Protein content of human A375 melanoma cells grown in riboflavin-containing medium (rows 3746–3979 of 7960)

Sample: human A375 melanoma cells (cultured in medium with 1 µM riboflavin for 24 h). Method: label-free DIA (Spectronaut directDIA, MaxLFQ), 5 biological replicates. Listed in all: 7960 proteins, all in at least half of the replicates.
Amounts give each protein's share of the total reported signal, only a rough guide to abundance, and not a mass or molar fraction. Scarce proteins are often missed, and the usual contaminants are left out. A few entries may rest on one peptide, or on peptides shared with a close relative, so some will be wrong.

rank	gene	protein_name	amount (ppm)	detected_in
3746	RCC1L	RCC1-like G exchanging factor-like protein	21	5/5
3747	CD109	CD109 antigen	21	5/5
3748	KCTD1	BTB/POZ domain-containing protein KCTD1	21	5/5
3749	ARMT1	Damage-control phosphatase ARMT1	21	5/5
3750	INTS14	Integrator complex subunit 14	21	5/5
3751	AGA	N(4)-(beta-N-acetylglucosaminyl)-L-asparaginase	21	5/5
3752	ZC3H4	Zinc finger CCCH domain-containing protein 4	21	5/5
3753	RMC1	Regulator of MON1-CCZ1 complex	21	5/5
3754	CUSTOS	Protein CUSTOS	21	5/5
3755	MRPL16	Large ribosomal subunit protein uL16m	21	5/5
3756	TOR3A	Torsin-3A	21	5/5
3757	NME2P1	Putative nucleoside diphosphate kinase	21	5/5
3758	CALB2	Calretinin	21	5/5
3759	WDR11	WD repeat-containing protein 11	21	5/5
3760	MFF	Mitochondrial fission factor	21	5/5
3761	B4GAT1	Beta-1,4-glucuronyltransferase 1	21	5/5
3762	PLEKHO2	Pleckstrin homology domain-containing family O member 2	21	5/5
3763	RP2	Protein XRP2	21	5/5
3764	AP2A2	AP-2 complex subunit alpha-2	21	5/5
3765	DSCC1	Sister chromatid cohesion protein DCC1	21	5/5
3766	SCPEP1	Retinoid-inducible serine carboxypeptidase	21	5/5
3767	DTL	Denticleless protein homolog	21	5/5
3768	MKRN2	E3 ubiquitin-protein ligase makorin-2	21	5/5
3769	PPHLN1	Periphilin-1	21	5/5
3770	JUND	Transcription factor JunD	21	5/5
3771	USP3	Ubiquitin carboxyl-terminal hydrolase 3	21	5/5
3772	TSSC4	U5 small nuclear ribonucleoprotein TSSC4	21	5/5
3773	USP1	Ubiquitin carboxyl-terminal hydrolase 1	21	5/5
3774	GLTP	Glycolipid transfer protein	21	5/5
3775	MICAL3	[F-actin]-monooxygenase MICAL3	21	5/5
3776	SUN1	SUN domain-containing protein 1	21	5/5
3777	RIPOR1	Rho family-interacting cell polarization regulator 1	21	5/5
3778	CNOT8	CCR4-NOT transcription complex subunit 8	21	5/5
3779	TMEM256	Transmembrane protein 256	21	5/5
3780	AGO2	Protein argonaute-2	21	5/5
3781	RBM33	RNA-binding protein 33	21	5/5
3782	KRT8	Keratin, type II cytoskeletal 8	21	5/5
3783	ANAPC5	Anaphase-promoting complex subunit 5	21	5/5
3784	PPM1A	Protein phosphatase 1A	21	5/5
3785	CNTNAP1	Contactin-associated protein 1	21	5/5
3786	EIF4E2	Eukaryotic translation initiation factor 4E type 2	21	5/5
3787	PTBP3	Polypyrimidine tract-binding protein 3	21	5/5
3788	RIOK3	Serine/threonine-protein kinase RIO3	21	5/5
3789	DHRS7B	Dehydrogenase/reductase SDR family member 7B	21	5/5
3790	SPRYD7	SPRY domain-containing protein 7	21	5/5
3791	AMACR	Alpha-methylacyl-CoA racemase	21	5/5
3792	BCL2L1	Bcl-2-like protein 1	21	5/5
3793	QNG1	Queuosine 5'-phosphate N-glycosylase/hydrolase	21	5/5
3794	MAFF	Transcription factor MafF	21	5/5
3795	SMCHD1	Structural maintenance of chromosomes flexible hinge domain-containing protein 1	21	5/5
3796	OBSL1	Obscurin-like protein 1	21	5/5
3797	COL4A3	Collagen alpha-3(IV) chain	21	5/5
3798	COMMD5	COMM domain-containing protein 5	21	5/5
3799	ARL2BP	ADP-ribosylation factor-like protein 2-binding protein	21	5/5
3800	SPEN	Msx2-interacting protein	21	5/5
3801	WDR54	WD repeat-containing protein 54	21	5/5
3802	EML2	Echinoderm microtubule-associated protein-like 2	21	5/5
3803	RNF123	E3 ubiquitin-protein ligase RNF123	21	5/5
3804	TCEAL4	Transcription elongation factor A protein-like 4	21	5/5
3805	TST	Thiosulfate sulfurtransferase	21	5/5
3806	NCAPG2	Condensin-2 complex subunit G2	21	5/5
3807	PRC1	Protein regulator of cytokinesis 1	21	5/5
3808	TSR3	18S rRNA aminocarboxypropyltransferase	21	5/5
3809	ZNF592	Zinc finger protein 592	21	5/5
3810	GRPEL2	GrpE protein homolog 2, mitochondrial	21	5/5
3811	ZNF622	Cytoplasmic 60S subunit biogenesis factor ZNF622	21	5/5
3812	ATOX1	Copper transport protein ATOX1	21	5/5
3813	PRPF39	Pre-mRNA-processing factor 39	21	5/5
3814	PRPS2	Ribose-phosphate pyrophosphokinase 2	21	5/5
3815	MED20	Mediator of RNA polymerase II transcription subunit 20	21	5/5
3816	DDX59	Probable ATP-dependent RNA helicase DDX59	21	5/5
3817	CAAP1	Caspase activity and apoptosis inhibitor 1	21	5/5
3818	PRCC	Proline-rich protein PRCC	21	5/5
3819	MCL1	Induced myeloid leukemia cell differentiation protein Mcl-1	21	5/5
3820	GULP1	PTB domain-containing engulfment adapter protein 1	21	5/5
3821	DCTPP1	dCTP pyrophosphatase 1	21	5/5
3822	TMEM14C	Transmembrane protein 14C	21	5/5
3823	POLR1F	DNA-directed RNA polymerase I subunit RPA43	21	5/5
3824	DERL2	Derlin-2	21	5/5
3825	RNF25	E3 ubiquitin-protein ligase RNF25	21	5/5
3826	HIP1	Huntingtin-interacting protein 1	21	5/5
3827	LLPH	Protein LLP homolog	21	5/5
3828	SPIN2A/SPIN2B	Spindlin-2A	21	5/5
3829	CHST14	Carbohydrate sulfotransferase 14	21	5/5
3830	TEX30	Testis-expressed protein 30	21	5/5
3831	SCAF11	Protein SCAF11	21	5/5
3832	FAM210A	Protein FAM210A	21	5/5
3833	NFS1	Cysteine desulfurase	21	5/5
3834	DEPDC7	DEP domain-containing protein 7	21	5/5
3835	ORMDL2	ORM1-like protein 2	21	5/5
3836	CROCC	Rootletin	21	5/5
3837	COQ3	Ubiquinone biosynthesis O-methyltransferase, mitochondrial	20	5/5
3838	RETREG3	Reticulophagy regulator 3	20	5/5
3839	CRTC1	CREB-regulated transcription coactivator 1	20	5/5
3840	NIT1	Deaminated glutathione amidase	20	5/5
3841	NUDT1	Oxidized purine nucleoside triphosphate hydrolase	20	5/5
3842	ARL8A	ADP-ribosylation factor-like protein 8A	20	5/5
3843	LIMS1	LIM and senescent cell antigen-like-containing domain protein 1	20	5/5
3844	ERCC3	General transcription and DNA repair factor IIH helicase/translocase subunit XPB	20	5/5
3845	OXNAD1	Oxidoreductase NAD-binding domain-containing protein 1	20	5/5
3846	MVD	Diphosphomevalonate decarboxylase	20	5/5
3847	TIMM22	Mitochondrial import inner membrane translocase subunit Tim22	20	5/5
3848	RPUSD2	Pseudouridylate synthase RPUSD2	20	5/5
3849	RPAIN	RPA-interacting protein	20	4/5
3850	AKAP9	A-kinase anchor protein 9	20	5/5
3851	MGAT1	Alpha-1,3-mannosyl-glycoprotein 2-beta-N-acetylglucosaminyltransferase	20	5/5
3852	TIMM17A	Mitochondrial import inner membrane translocase subunit Tim17-A	20	5/5
3853	RDH10	Retinol dehydrogenase 10	20	5/5
3854	DGCR8	Microprocessor complex subunit DGCR8	20	5/5
3855	E2F6	Transcription factor E2F6	20	5/5
3856	MIA3	Transport and Golgi organization protein 1 homolog	20	5/5
3857	TOMM6	Mitochondrial import receptor subunit TOM6 homolog	20	3/5
3858	RNF113A	E3 ubiquitin-protein ligase RNF113A	20	5/5
3859	RLIG1	RNA ligase 1	20	5/5
3860	POLRMT	DNA-directed RNA polymerase, mitochondrial	20	5/5
3861	SEMA4C	Semaphorin-4C	20	5/5
3862	SLC37A4	Glucose-6-phosphate exchanger SLC37A4	20	5/5
3863	NAA20	N-alpha-acetyltransferase 20	20	5/5
3864	SNX24	Sorting nexin-24	20	5/5
3865	GSTM1	Glutathione S-transferase Mu 1	20	5/5
3866	CASP8	Caspase-8	20	5/5
3867	MRPS12	Small ribosomal subunit protein uS12m	20	5/5
3868	IDH2	Isocitrate dehydrogenase [NADP], mitochondrial	20	5/5
3869	COMMD10	COMM domain-containing protein 10	20	5/5
3870	RAP1B	Ras-related protein Rap-1b	20	5/5
3871	DR1	Protein Dr1	20	5/5
3872	BUB1B	Mitotic checkpoint serine/threonine-protein kinase BUB1 beta	20	5/5
3873	MAP3K7	Mitogen-activated protein kinase kinase kinase 7	20	5/5
3874	ACOT8	Acyl-coenzyme A thioesterase 8	20	5/5
3875	PSMB9	Proteasome subunit beta type-9	20	5/5
3876	TMT1B	Thiol S-methyltransferase TMT1B	20	5/5
3877	USF2	Upstream stimulatory factor 2	20	5/5
3878	ALKBH2	DNA oxidative demethylase ALKBH2	20	5/5
3879	APTX	Aprataxin	20	5/5
3880	NUFIP1	FMR1-interacting protein NUFIP1	20	5/5
3881	PIGG	GPI ethanolamine phosphate transferase 2, catalytic subunit	20	5/5
3882	KAT2A	Histone acetyltransferase KAT2A	20	5/5
3883	ATR	Serine/threonine-protein kinase ATR	20	5/5
3884	CDS2	Phosphatidate cytidylyltransferase 2	20	5/5
3885	LETM2	LETM1 domain-containing protein LETM2, mitochondrial	20	3/5
3886	AKT2	RAC-beta serine/threonine-protein kinase	20	5/5
3887	C2orf76	UPF0538 protein C2orf76	20	4/5
3888	DUSP4	Dual specificity protein phosphatase 4	20	5/5
3889	EHMT2	Histone-lysine N-methyltransferase EHMT2	20	5/5
3890	MAPK10	Mitogen-activated protein kinase 10	20	4/5
3891	PEX16	Peroxisomal membrane protein PEX16	20	5/5
3892	DAXX	Death domain-associated protein 6	20	5/5
3893	UBE2G2	Ubiquitin-conjugating enzyme E2 G2	20	5/5
3894	IFT25	Intraflagellar transport protein 25 homolog	20	5/5
3895	KCTD5	BTB/POZ domain-containing protein KCTD5	20	5/5
3896	FMNL2	Formin-like protein 2	20	5/5
3897	SCARB2	Lysosome membrane protein 2	20	5/5
3898	FOCAD	Focadhesin	20	5/5
3899	NCOR2	Nuclear receptor corepressor 2	20	5/5
3900	CIAO2A	Cytosolic iron-sulfur assembly component 2A	20	5/5
3901	SV2A	Synaptic vesicle glycoprotein 2A	20	5/5
3902	MAGEA6	Melanoma-associated antigen 6	20	5/5
3903	PPP2CB	Serine/threonine-protein phosphatase 2A catalytic subunit beta isoform	20	5/5
3904	TJAP1	Tight junction-associated protein 1	20	5/5
3905	Q6ZSR9	Uncharacterized protein FLJ45252	20	5/5
3906	ICAM1	Intercellular adhesion molecule 1	20	5/5
3907	ARID1B	AT-rich interactive domain-containing protein 1B	20	5/5
3908	TTK	Dual specificity protein kinase TTK	20	5/5
3909	SLC33A1	Acetyl-coenzyme A transporter 1	20	5/5
3910	TRIM47	E3 ubiquitin-protein ligase TRIM47	20	5/5
3911	RASA3	Ras GTPase-activating protein 3	20	5/5
3912	CHMP2B	Charged multivesicular body protein 2b	20	5/5
3913	AGPAT1	1-acyl-sn-glycerol-3-phosphate acyltransferase alpha	20	5/5
3914	ITGAV	Integrin alpha-V	20	5/5
3915	ZCCHC3	Zinc finger CCHC domain-containing protein 3	20	5/5
3916	PARVA	Alpha-parvin	20	5/5
3917	NAA40	N-alpha-acetyltransferase 40	20	5/5
3918	UBR2	E3 ubiquitin-protein ligase UBR2	20	5/5
3919	NDUFAF1	Complex I intermediate-associated protein 30, mitochondrial	20	5/5
3920	CEP55	Centrosomal protein of 55 kDa	20	5/5
3921	MCAT	Malonyl-CoA-acyl carrier protein transacylase, mitochondrial	20	5/5
3922	COQ6	Ubiquinone biosynthesis monooxygenase COQ6, mitochondrial	20	5/5
3923	PPP2R1B	Serine/threonine-protein phosphatase 2A 65 kDa regulatory subunit A beta isoform	20	5/5
3924	FTH1	Ferritin heavy chain	20	5/5
3925	LRRC8A	Volume-regulated anion channel subunit LRRC8A	20	5/5
3926	ERLEC1	Endoplasmic reticulum lectin 1	20	5/5
3927	NDC80	Kinetochore protein NDC80 homolog	20	5/5
3928	CUL5	Cullin-5	20	5/5
3929	ATAD2	ATPase family AAA domain-containing protein 2	20	5/5
3930	MPHOSPH8	M-phase phosphoprotein 8	20	5/5
3931	RUNX3	Runt-related transcription factor 3	20	5/5
3932	PNISR	Arginine/serine-rich protein PNISR	20	5/5
3933	KIFAP3	Kinesin-associated protein 3	20	5/5
3934	RNF14	E3 ubiquitin-protein ligase RNF14	19	5/5
3935	LMO7	LIM domain only protein 7	19	5/5
3936	KAT7	Histone acetyltransferase KAT7	19	5/5
3937	MEF2D	Myocyte-specific enhancer factor 2D	19	5/5
3938	MED15	Mediator of RNA polymerase II transcription subunit 15	19	5/5
3939	CDC42EP2	Cdc42 effector protein 2	19	5/5
3940	KAT8	Histone acetyltransferase KAT8	19	5/5
3941	CERT1	Ceramide transfer protein	19	5/5
3942	ORC3	Origin recognition complex subunit 3	19	5/5
3943	RBBP8	DNA endonuclease RBBP8	19	5/5
3944	CIT	Citron Rho-interacting kinase	19	5/5
3945	EHBP1	EH domain-binding protein 1	19	5/5
3946	SMAD2	Mothers against decapentaplegic homolog 2	19	5/5
3947	SH3GLB2	Endophilin-B2	19	5/5
3948	CNPY2	Protein canopy homolog 2	19	5/5
3949	TMEM50A	Transmembrane protein 50A	19	5/5
3950	TACC3	Transforming acidic coiled-coil-containing protein 3	19	5/5
3951	TONSL	Tonsoku-like protein	19	5/5
3952	COL4A1	Collagen alpha-1(IV) chain	19	5/5
3953	CHAC2	Glutathione-specific gamma-glutamylcyclotransferase 2	19	5/5
3954	CTU1	Cytoplasmic tRNA 2-thiolation protein 1	19	5/5
3955	EXOC6	Exocyst complex component 6	19	5/5
3956	SLC25A19	Mitochondrial thiamine pyrophosphate carrier	19	5/5
3957	TAGLN3	Transgelin-3	19	5/5
3958	LRRC8C	Volume-regulated anion channel subunit LRRC8C	19	5/5
3959	SMIM12	Small integral membrane protein 12	19	5/5
3960	PDCD2	Programmed cell death protein 2	19	5/5
3961	SLC29A1	Equilibrative nucleoside transporter 1	19	5/5
3962	ATP5IF1	ATPase inhibitor, mitochondrial	19	5/5
3963	HIP1R	Huntingtin-interacting protein 1-related protein	19	5/5
3964	NR3C1	Glucocorticoid receptor	19	5/5
3965	UQCC3	Ubiquinol-cytochrome-c reductase complex assembly factor 3	19	5/5
3966	TDG	G/T mismatch-specific thymine DNA glycosylase	19	5/5
3967	UQCC1	Ubiquinol-cytochrome c reductase complex assembly factor 1	19	5/5
3968	ACOX1	Peroxisomal acyl-coenzyme A oxidase 1	19	5/5
3969	MYO6	Unconventional myosin-VI	19	5/5
3970	YEATS4	YEATS domain-containing protein 4	19	5/5
3971	ATE1	Arginyl-tRNA--protein transferase 1	19	5/5
3972	CENPH	Centromere protein H	19	5/5
3973	EIF4EBP1	Eukaryotic translation initiation factor 4E-binding protein 1	19	5/5
3974	GATB	Glutamyl-tRNA(Gln) amidotransferase subunit B, mitochondrial	19	5/5
3975	TAF5	Transcription initiation factor TFIID subunit 5	19	5/5
3976	PALS1	Protein PALS1	19	5/5
3977	DNAJC15	DnaJ homolog subfamily C member 15	19	5/5
3978	HERC4	Probable E3 ubiquitin-protein ligase HERC4	19	5/5
3979	VPS41	Vacuolar protein sorting-associated protein 41 homolog	19	5/5